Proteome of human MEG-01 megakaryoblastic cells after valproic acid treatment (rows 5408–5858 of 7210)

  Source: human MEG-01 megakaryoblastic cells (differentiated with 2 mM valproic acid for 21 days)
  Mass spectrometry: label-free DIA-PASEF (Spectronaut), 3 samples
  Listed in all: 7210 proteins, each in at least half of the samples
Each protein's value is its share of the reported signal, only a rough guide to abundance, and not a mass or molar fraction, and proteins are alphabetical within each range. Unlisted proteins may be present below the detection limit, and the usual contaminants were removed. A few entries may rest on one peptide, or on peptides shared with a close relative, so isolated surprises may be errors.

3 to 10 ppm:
gene	description
AAGAB	Alpha- and gamma-adaptin-binding protein p34
ABCC10	ATP-binding cassette sub-family C member 10
ABHD11	sn-1-specific diacylglycerol lipase ABHD11
ABHD17B	Alpha/beta hydrolase domain-containing protein 17B
ACBD5	Acyl-CoA-binding domain-containing protein 5
ACSL5	Long-chain-fatty-acid--CoA ligase 5
ACTN3	Alpha-actinin-3
ACTR5	Actin-related protein 5
ACTR8	Actin-related protein 8
ADARB1	Double-stranded RNA-specific editase 1
ADGB	Androglobin
ADGRE5	Adhesion G protein-coupled receptor E5
ADPGK	ADP-dependent glucokinase
AFG2B	ATPase family gene 2 protein homolog B
AHDC1	Transcription factor Gibbin
AKAP9	A-kinase anchor protein 9
ALKBH2	DNA oxidative demethylase ALKBH2
ANAPC5	Anaphase-promoting complex subunit 5
ANKRD27	Ankyrin repeat domain-containing protein 27
ANKRD46	Ankyrin repeat domain-containing protein 46
AP3M2	AP-3 complex subunit mu-2
APOBEC3F	DNA dC->dU-editing enzyme APOBEC-3F
ARHGAP21	Rho GTPase-activating protein 21
ARHGAP5	Rho GTPase-activating protein 5
ARHGEF40	Rho guanine nucleotide exchange factor 40
ARHGEF9	Rho guanine nucleotide exchange factor 9
ARID4B	AT-rich interactive domain-containing protein 4B
ARIH2	E3 ubiquitin-protein ligase ARIH2
ASF1B	Histone chaperone ASF1B
ATG4A	Cysteine protease ATG4A
ATG4C	Cysteine protease ATG4C
ATP11C	Phospholipid-transporting ATPase IG
ATP6V1F	V-type proton ATPase subunit F
ATRX	Transcriptional regulator ATRX
BAHD1	Bromo adjacent homology domain-containing 1 protein
BAIAP2	BAR/IMD domain-containing adapter protein 2
BAZ1A	Bromodomain adjacent to zinc finger domain protein 1A
BDH2	Dehydrogenase/reductase SDR family member 6
BLOC1S3	Biogenesis of lysosome-related organelles complex 1 subunit 3
BLTP3A	Bridge-like lipid transfer protein family member 3A
BNIP3	BCL2/adenovirus E1B 19 kDa protein-interacting protein 3
BORCS6	BLOC-1-related complex subunit 6
BPTF	Nucleosome-remodeling factor subunit BPTF
C2orf69	Mitochondrial protein C2orf69
C5orf22	UPF0489 protein C5orf22
C6orf120	UPF0669 protein C6orf120
C6orf89	Bombesin receptor-activated protein C6orf89
CACUL1	CDK2-associated and cullin domain-containing protein 1
CALML4	Calmodulin-like protein 4
CAMSAP1	Calmodulin-regulated spectrin-associated protein 1
CASTOR2	Cytosolic arginine sensor for mTORC1 subunit 2
CBLB	E3 ubiquitin-protein ligase CBL-B
CCDC134	Coiled-coil domain-containing protein 134
CD14	Monocyte differentiation antigen CD14
CD274	Programmed cell death 1 ligand 1
CD48	CD48 antigen
CDC20	Cell division cycle protein 20 homolog
CDCP1	CUB domain-containing protein 1
CDK12	Cyclin-dependent kinase 12
CDK16	Cyclin-dependent kinase 16
CDK5RAP1	Mitochondrial tRNA methylthiotransferase CDK5RAP1
CDKN1A	Cyclin-dependent kinase inhibitor 1
CENPC	Centromere protein C
CETN3	Centrin-3
CFAP298	Cilia- and flagella-associated protein 298
CGAS	Cyclic GMP-AMP synthase
CHAC2	Glutathione-specific gamma-glutamylcyclotransferase 2
CHD7	Chromodomain-helicase-DNA-binding protein 7
CHD8	Chromodomain-helicase-DNA-binding protein 8
CHML	Rab proteins geranylgeranyltransferase component A 2
CHMP5	Charged multivesicular body protein 5
CHN2	Beta-chimaerin
CHPT1	Cholinephosphotransferase 1
CHRAC1	Chromatin accessibility complex protein 1
CISD3	CDGSH iron-sulfur domain-containing protein 3, mitochondrial
CKMT1A	Creatine kinase U-type, mitochondrial
CKS2	Cyclin-dependent kinases regulatory subunit 2
CLN3	Battenin
CLSTN3	Calsyntenin-3
COPS7A	COP9 signalosome complex subunit 7a
COQ7	NADPH-dependent 3-demethoxyubiquinone 3-hydroxylase, mitochondrial
COQ8B	Atypical kinase COQ8B, mitochondrial
COX18	Cytochrome c oxidase assembly protein COX18, mitochondrial
CRB2	Protein crumbs homolog 2
CRPPA	D-ribitol-5-phosphate cytidylyltransferase
CUSTOS	Protein CUSTOS
CXCL8	Interleukin-8
CYP2J2	Cytochrome P450 2J2
CYP2U1	Cytochrome P450 2U1
DAAM1	Disheveled-associated activator of morphogenesis 1
DBR1	Lariat debranching enzyme
DCAF6	DDB1- and CUL4-associated factor 6
DDHD2	Triacylglycerol hydrolase DDHD2
DGCR8	Microprocessor complex subunit DGCR8
DHX8	ATP-dependent RNA helicase DHX8
DMXL1	DmX-like protein 1
DNAJC16	DnaJ homolog subfamily C member 16
DNM3	Dynamin-3
DNMBP	Dynamin-binding protein
DPF3	Zinc finger protein DPF3
DPH2	2-(3-amino-3-carboxypropyl)histidine synthase subunit 2
DPY19L3	Protein C-mannosyl-transferase DPY19L3
DUS3L	tRNA-dihydrouridine(47) synthase [NAD(P)(+)]-like
DVL3	Segment polarity protein dishevelled homolog DVL-3
ECD	Protein ecdysoneless homolog
EDNRB	Endothelin receptor type B
EHBP1L1	EH domain-binding protein 1-like protein 1
ENGASE	Cytosolic endo-beta-N-acetylglucosaminidase
EPG5	Ectopic P granules protein 5 homolog
EPM2AIP1	EPM2A-interacting protein 1
EPN1	Epsin-1
EPS8	Epidermal growth factor receptor kinase substrate 8
ETNK1	Ethanolamine kinase 1
ETS1	Protein C-ets-1
EYA3	Protein phosphatase EYA3
F8A1	40-kDa huntingtin-associated protein
FADS1	Acyl-CoA (8-3)-desaturase
FAM118B	Protein FAM118B
FAM133B	Protein FAM133B
FAM171A2	Protein FAM171A2
FAM32A	Protein FAM32A
FBN1	Fibrillin-1
FBXL6	F-box/LRR-repeat protein 6
FBXO3	F-box only protein 3
FCGR1A	High affinity immunoglobulin gamma Fc receptor I
FCGR1BP	Putative high affinity immunoglobulin gamma Fc receptor IB
FCHSD1	F-BAR and double SH3 domains protein 1
FGD4	FYVE, RhoGEF and PH domain-containing protein 4
FGFR1OP2	FGFR1 oncogene partner 2
FHIT	Bis(5'-adenosyl)-triphosphatase
FN3K	Fructosamine-3-kinase
FNDC3B	Fibronectin type III domain-containing protein 3B
FRA10AC1	Protein FRA10AC1
FSAF1	40S small subunit processome assembly factor 1
GAB2	GRB2-associated-binding protein 2
GALNT10	Polypeptide N-acetylgalactosaminyltransferase 10
GALNT3	Polypeptide N-acetylgalactosaminyltransferase 3
GALNT4	Polypeptide N-acetylgalactosaminyltransferase 4
GCFC2	Intron Large complex component GCFC2
GEMIN6	Gem-associated protein 6
GFOD1	Glucose-fructose oxidoreductase domain-containing protein 1
GGACT	Gamma-glutamylaminecyclotransferase
GGPS1	Geranylgeranyl pyrophosphate synthase
GLRX	Glutaredoxin-1
GLTP	Glycolipid transfer protein
GMIP	GEM-interacting protein
GOLM2	Protein GOLM2
GP6	Platelet glycoprotein VI
GPRC5C	G-protein coupled receptor family C group 5 member C
GPRIN1	G protein-regulated inducer of neurite outgrowth 1
GPX3	Glutathione peroxidase 3
GRB10	Growth factor receptor-bound protein 10
GSDME	Gasdermin-E
GSTCD	Glutathione S-transferase C-terminal domain-containing protein
GTF2E2	Transcription initiation factor IIE subunit beta
GUCY1A1	Guanylate cyclase soluble subunit alpha-1
GULP1	PTB domain-containing engulfment adapter protein 1
HACE1	E3 ubiquitin-protein ligase HACE1
HBE1	Hemoglobin subunit epsilon
HDAC3	Histone deacetylase 3
HDAC7	Histone deacetylase 7
HEATR6	HEAT repeat-containing protein 6
HIF1AN	Hypoxia-inducible factor 1-alpha inhibitor
HMCES	Abasic site processing protein HMCES
HOXB4	Homeobox protein Hox-B4
HPS6	BLOC-2 complex member HPS6
HRAS	GTPase HRas
HUS1	Checkpoint protein HUS1
ICAM3	Intercellular adhesion molecule 3
ICOS	Inducible T-cell costimulator
IFI44	Interferon-induced protein 44
IGHV3-64D	Immunoglobulin heavy variable 3-64D
INCENP	Inner centromere protein
INPP4A	Inositol polyphosphate-4-phosphatase type I A
INTS12	Integrator complex subunit 12
IRF2BPL	Probable E3 ubiquitin-protein ligase IRF2BPL
ITGA7	Integrin alpha-7
ITPK1	Inositol-tetrakisphosphate 1-kinase
ITPRIP	Inositol 1,4,5-trisphosphate receptor-interacting protein
JUN	Transcription factor Jun
KCMF1	E3 ubiquitin-protein ligase KCMF1
KCNN4	Intermediate conductance calcium-activated potassium channel protein 4
KCTD12	BTB/POZ domain-containing protein KCTD12
KDM2A	Lysine-specific demethylase 2A
KDM5B	Lysine-specific demethylase 5B
KIF22	Kinesin-like protein KIF22
KLHL6	Kelch-like protein 6
LATS1	Serine/threonine-protein kinase LATS1
LDAF1	Lipid droplet assembly factor 1
LEPROT	Leptin receptor gene-related protein
LIG1	DNA ligase 1
LIPC	Hepatic triacylglycerol lipase
LMBRD2	G-protein coupled receptor-associated protein LMBRD2
LONP2	Lon protease homolog 2, peroxisomal
LPCAT4	Lysophospholipid acyltransferase LPCAT4
LRATD2	Protein LRATD2
LRP1	Prolow-density lipoprotein receptor-related protein 1
LRRC58	Leucine-rich repeat-containing protein 58
LRRC75A	Leucine-rich repeat-containing protein 75A
LRRC8A	Volume-regulated anion channel subunit LRRC8A
LRRC8B	Volume-regulated anion channel subunit LRRC8B
LSM14B	Protein LSM14 homolog B
LY6G6F	Lymphocyte antigen 6 complex locus protein G6f
MACO1	Macoilin
MAN1A2	Mannosyl-oligosaccharide 1,2-alpha-mannosidase IB
MAN1B1	Endoplasmic reticulum mannosyl-oligosaccharide 1,2-alpha-mannosidase
MAPK8	Mitogen-activated protein kinase 8
MAPKAP1	Target of rapamycin complex 2 subunit MAPKAP1
MARF1	Meiosis regulator and mRNA stability factor 1
MAST3	Microtubule-associated serine/threonine-protein kinase 3
MCL1	Induced myeloid leukemia cell differentiation protein Mcl-1
MCMBP	Mini-chromosome maintenance complex-binding protein
MDP1	Magnesium-dependent phosphatase 1
MED12	Mediator of RNA polymerase II transcription subunit 12
MED26	Mediator of RNA polymerase II transcription subunit 26
MED28	Mediator of RNA polymerase II transcription subunit 28
MED4	Mediator of RNA polymerase II transcription subunit 4
MEIS1	Homeobox protein Meis1
METAP1D	Methionine aminopeptidase 1D, mitochondrial
MIB1	E3 ubiquitin-protein ligase MIB1
MICB	MHC class I polypeptide-related sequence B
MIEF1	Mitochondrial dynamics protein MIEF1
MISP3	Uncharacterized protein MISP3
MLXIP	MLX-interacting protein
MPL	Thrombopoietin receptor
MRPL35	Large ribosomal subunit protein bL35m
MSL1	Male-specific lethal 1 homolog
MSRA	Mitochondrial peptide methionine sulfoxide reductase
MSRB2	Methionine-R-sulfoxide reductase B2, mitochondrial
MTM1	Myotubularin
MTURN	Maturin
MVK	Mevalonate kinase
MZT2B/MZT2A	Mitotic-spindle organizing protein 2B
N4BP1	NEDD4-binding protein 1
NAA16	N-alpha-acetyltransferase 16, NatA auxiliary subunit
NAA30	N-alpha-acetyltransferase 30
NAA35	N-alpha-acetyltransferase 35, NatC auxiliary subunit
NAAA	N-acylethanolamine-hydrolyzing acid amidase
NBR1	Next to BRCA1 gene 1 protein
NCAPG	Condensin complex subunit 3
NCBP2AS2	Protein NCBP2AS2
NCCRP1	F-box only protein 50
NDUFV3	NADH dehydrogenase [ubiquinone] flavoprotein 3, mitochondrial
NECTIN2	Nectin-2
NFIC	Nuclear factor 1 C-type
NFKBIE	NF-kappa-B inhibitor epsilon
NFYC	Nuclear transcription factor Y subunit gamma
NHLRC3	NHL repeat-containing protein 3
NISCH	Nischarin
NLRP7	NACHT, LRR and PYD domains-containing protein 7
NLRX1	NLR family member X1
NME6	Nucleoside diphosphate kinase 6
NPR3	Atrial natriuretic peptide receptor 3
NRBP2	Nuclear receptor-binding protein 2
NSMCE2	E3 SUMO-protein ligase NSE2
NUBP2	Cytosolic Fe-S cluster assembly factor NUBP2
OCRL	Inositol polyphosphate 5-phosphatase OCRL
OGFOD2	2-oxoglutarate and iron-dependent oxygenase domain-containing protein 2
OSGEPL1	tRNA N6-adenosine threonylcarbamoyltransferase, mitochondrial
OSTM1	Osteopetrosis-associated transmembrane protein 1
OTUD5	OTU domain-containing protein 5
PACS2	Phosphofurin acidic cluster sorting protein 2
PACSIN3	Protein kinase C and casein kinase substrate in neurons protein 3
PAK4	Serine/threonine-protein kinase PAK 4
PANK2	Pantothenate kinase 2, mitochondrial
PAPOLG	Poly(A) polymerase gamma
PARG	Poly(ADP-ribose) glycohydrolase
PARP9	Protein mono-ADP-ribosyltransferase PARP9
PBX1	Pre-B-cell leukemia transcription factor 1
PDE8A	High affinity cAMP-specific and IBMX-insensitive 3',5'-cyclic phosphodiesterase 8A
PDLIM2	PDZ and LIM domain protein 2
PEX26	Peroxisome assembly protein 26
PFKFB4	6-phosphofructo-2-kinase/fructose-2,6-bisphosphatase 4
PHACTR4	Phosphatase and actin regulator 4
PHC3	Polyhomeotic-like protein 3
PHF10	PHD finger protein 10
PHF20L1	PHD finger protein 20-like protein 1
PHRF1	PHD and RING finger domain-containing protein 1
PIK3C2B	Phosphatidylinositol 4-phosphate 3-kinase C2 domain-containing subunit beta
PIK3R1	Phosphatidylinositol 3-kinase regulatory subunit alpha
PIK3R2	Phosphatidylinositol 3-kinase regulatory subunit beta
PIP5K1A	Phosphatidylinositol 4-phosphate 5-kinase type-1 alpha
PIP5K1C	Phosphatidylinositol 4-phosphate 5-kinase type-1 gamma
PKN2	Serine/threonine-protein kinase N2
PLAUR	Urokinase plasminogen activator surface receptor
PLXNA1	Plexin-A1
POGLUT1	Protein O-glucosyltransferase 1
POLR2L	DNA-directed RNA polymerases I, II, and III subunit RPABC5
POLR3E	DNA-directed RNA polymerase III subunit RPC5
POLR3G	DNA-directed RNA polymerase III subunit RPC7
POTEF	POTE ankyrin domain family member F
PPIL2	RING-type E3 ubiquitin-protein ligase PPIL2
PPP1R3D	Protein phosphatase 1 regulatory subunit 3D
PPWD1	Peptidylprolyl isomerase domain and WD repeat-containing protein 1
PRCC	Proline-rich protein PRCC
PRDM10	PR domain zinc finger protein 10
PRH1	Salivary acidic proline-rich phosphoprotein 1/2
PRKAB2	5'-AMP-activated protein kinase subunit beta-2
PRMT9	Protein arginine N-methyltransferase 9
PRTFDC1	Phosphoribosyltransferase domain-containing protein 1
PTGR1	Prostaglandin reductase 1
PTP4A1	Protein tyrosine phosphatase type IVA 1
PTPMT1	Phosphatidylglycerophosphatase and protein-tyrosine phosphatase 1
PYCARD	Apoptosis-associated speck-like protein containing a CARD
RAB31	Ras-related protein Rab-31
RAB43	Ras-related protein Rab-43
RAVER2	Ribonucleoprotein PTB-binding 2
RB1CC1	RB1-inducible coiled-coil protein 1
RCBTB1	RCC1 and BTB domain-containing protein 1
RCSD1	CapZ-interacting protein
RFX2	DNA-binding protein RFX2
RHBDD2	Rhomboid domain-containing protein 2
RIC1	Guanine nucleotide exchange factor subunit RIC1
RIMOC1	RAB7A-interacting MON1-CCZ1 complex subunit 1
RINL	Ras and Rab interactor-like protein
RMND5A	E3 ubiquitin-protein transferase RMND5A
RNASEH2A	Ribonuclease H2 subunit A
RNASEL	2-5A-dependent ribonuclease
RNF11	RING finger protein 11
RNF14	E3 ubiquitin-protein ligase RNF14
RNF149	E3 ubiquitin-protein ligase RNF149
RNF5	E3 ubiquitin-protein ligase RNF5
ROMO1	Reactive oxygen species modulator 1
RPUSD3	Mitochondrial mRNA pseudouridine synthase RPUSD3
RUBCN	Run domain Beclin-1-interacting and cysteine-rich domain-containing protein
S100A16	Protein S100-A16
SACS	Sacsin
SATB2	DNA-binding protein SATB2
SCD5	Stearoyl-CoA desaturase 5
SDHAF1	Succinate dehydrogenase assembly factor 1, mitochondrial
SDHD	Succinate dehydrogenase [ubiquinone] cytochrome b small subunit, mitochondrial
SELENON	Selenoprotein N
SEPSECS	O-phosphoseryl-tRNA(Sec) selenium transferase
SEPTIN10	Septin-10
SERPINI1	Neuroserpin
SETD7	Histone-lysine N-methyltransferase SETD7
SETX	Probable helicase senataxin
SGK3	Serine/threonine-protein kinase Sgk3
SH2D2A	SH2 domain-containing protein 2A
SH3BP2	SH3 domain-binding protein 2
SH3KBP1	SH3 domain-containing kinase-binding protein 1
SHARPIN	Sharpin
SIPA1	Signal-induced proliferation-associated protein 1
SLBP	Histone RNA hairpin-binding protein
SLC12A2	Solute carrier family 12 member 2
SLC16A7	Monocarboxylate transporter 2
SLC23A2	Solute carrier family 23 member 2
SLC25A14	Brain mitochondrial carrier protein 1
SLC25A32	Solute carrier family 25 member 32
SLC27A4	Long-chain fatty acid transport protein 4
SLC29A2	Equilibrative nucleoside transporter 2
SLC35B3	Adenosine 3'-phospho 5'-phosphosulfate transporter 2
SLC35B4	Nucleotide sugar transporter SLC35B4
SLC36A1	Proton-coupled amino acid transporter 1
SLC39A6	Zinc transporter ZIP6
SLC43A3	Equilibrative nucleobase transporter 1
SLC44A2	Choline transporter-like protein 2
SLC9A6	Sodium/hydrogen exchanger 6
SMARCD1	SWI/SNF-related matrix-associated actin-dependent regulator of chromatin subfamily D member 1
SMG1	Serine/threonine-protein kinase SMG1
SMG9	Nonsense-mediated mRNA decay factor SMG9
SMYD5	Protein-lysine N-trimethyltransferase SMYD5
SNRK	SNF-related serine/threonine-protein kinase
SNX13	Sorting nexin-13
SOAT1	Sterol O-acyltransferase 1
SORBS3	Vinexin
SPATC1L	Speriolin-like protein
SPECC1	Cytospin-B
SPECC1L	Cytospin-A
SPTY2D1	Protein SPT2 homolog
SRBD1	S1 RNA-binding domain-containing protein 1
SRC	Proto-oncogene tyrosine-protein kinase Src
SRGAP1	SLIT-ROBO Rho GTPase-activating protein 1
SS18	Protein SSXT
SSBP3	Single-stranded DNA-binding protein 3
ST3GAL6	Type 2 lactosamine alpha-2,3-sialyltransferase
STAG1	Cohesin subunit SA-1
STAG3	Cohesin subunit SA-3
STAM2	Signal transducing adapter molecule 2
STAP1	Signal-transducing adaptor protein 1
STEEP1	STING ER exit protein
STIM2	Stromal interaction molecule 2
STX2	Syntaxin-2
STXBP6	Syntaxin-binding protein 6
SUGCT	Succinyl-CoA:glutarate CoA-transferase
SYNE3	Nesprin-3
SZT2	KICSTOR complex protein SZT2
TBC1D22B	TBC1 domain family member 22B
TCAF1	TRPM8 channel-associated factor 1
TCEAL4	Transcription elongation factor A protein-like 4
TCP11L1	T-complex protein 11-like protein 1
TECPR1	Tectonin beta-propeller repeat-containing protein 1
TECPR2	Tectonin beta-propeller repeat-containing protein 2
TENT2	Poly(A) RNA polymerase GLD2
TFPI2	Tissue factor pathway inhibitor 2
TGFBR1	TGF-beta receptor type-1
THAP12	52 kDa repressor of the inhibitor of the protein kinase
THEMIS2	Protein THEMIS2
TLE5	TLE family member 5
TMEM131	Transmembrane protein 131
TMEM63B	Mechanosensitive cation channel TMEM63B
TMEM68	DGAT1/2-independent enzyme synthesizing storage lipids
TMEM97	Sigma intracellular receptor 2
TMOD2	Tropomodulin-2
TMSB4X	Thymosin beta-4
TNK2	Activated CDC42 kinase 1
TOR3A	Torsin-3A
TRAF3IP3	TRAF3-interacting JNK-activating modulator
TRAPPC10	Trafficking protein particle complex subunit 10
TRAPPC13	Trafficking protein particle complex subunit 13
TRAPPC2/TRAPPC2B	Trafficking protein particle complex subunit 2
TRIM56	E3 ubiquitin-protein ligase TRIM56
TRIM58	E3 ubiquitin-protein ligase TRIM58
TRIM65	E3 ubiquitin-protein ligase TRIM65
TRMT5	tRNA (guanine(37)-N(1))-methyltransferase
TRUB1	Pseudouridylate synthase TRUB1
TSC22D4	TSC22 domain family protein 4
TSPAN13	Tetraspanin-13
TTI2	TELO2-interacting protein 2
TUT1	Speckle targeted PIP5K1A-regulated poly(A) polymerase
TXLNG	Gamma-taxilin
UBAC2	Ubiquitin-associated domain-containing protein 2
UBE2E2	Ubiquitin-conjugating enzyme E2 E2
UCK2	Uridine-cytidine kinase 2
ULBP2	UL16-binding protein 2
UQCC4	Ubiquinol-cytochrome c reductase complex assembly factor 4
VHL	von Hippel-Lindau disease tumor suppressor
VPS13D	Intermembrane lipid transfer protein VPS13D
VPS35L	VPS35 endosomal protein-sorting factor-like
WASF3	Actin-binding protein WASF3
WASH6P	WAS protein family homolog 6
WDR59	GATOR2 complex protein WDR59
WDR89	WD repeat-containing protein 89
WLS	Protein wntless homolog
XRCC4	DNA repair protein XRCC4
ZBTB11	Zinc finger and BTB domain-containing protein 11
ZC3HAV1L	Zinc finger CCCH-type antiviral protein 1-like
ZFAND6	AN1-type zinc finger protein 6
ZFC3H1	Zinc finger C3H1 domain-containing protein
ZFHX3	Zinc finger homeobox protein 3
ZHX2	Zinc fingers and homeoboxes protein 2
ZNF146	Zinc finger protein OZF
ZNF148	Zinc finger protein 148
ZNF184	Zinc finger protein 184
ZNF318	Zinc finger protein 318
ZNF330	Zinc finger protein 330
ZNF420	Zinc finger protein 420
ZNF574	Zinc finger protein 574
ZNF609	Zinc finger protein 609
ZNF667	Zinc finger protein 667
ZNF830	Zinc finger protein 830